## SAUSA300_1215 (Uncharacterized protein), Staphylococcus aureus

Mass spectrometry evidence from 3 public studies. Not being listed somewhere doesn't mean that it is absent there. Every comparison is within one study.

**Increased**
16 h vs 3 h of growth, in cells of Staphylococcus aureus USA300 LAC grown in TSB: 3.2x (n=4)
6 h vs 3 h of growth, in secreted proteins from Staphylococcus aureus USA300 LAC cultures grown in TSB: 4.1x (n=4)
16 h vs 3 h of growth, in secreted proteins from Staphylococcus aureus USA300 LAC cultures grown in TSB: 3.7x (n=4)

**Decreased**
6 µM L15 (5 h) vs DMSO, in Staphylococcus aureus USA300 Lac (JE2) cells: 2.3x (n=4)
growth on bovine serum vs growth on BHI, in Staphylococcus aureus JE2 (MRSA) cultures grown on agar: 2.7x (n=5)
growth in milk vs growth on BHI, in Staphylococcus aureus JE2 (MRSA) cultures grown on agar: 10x (n=5)
growth in milk vs growth on bovine serum, in Staphylococcus aureus JE2 (MRSA) cultures grown on agar: 3.2x (n=5)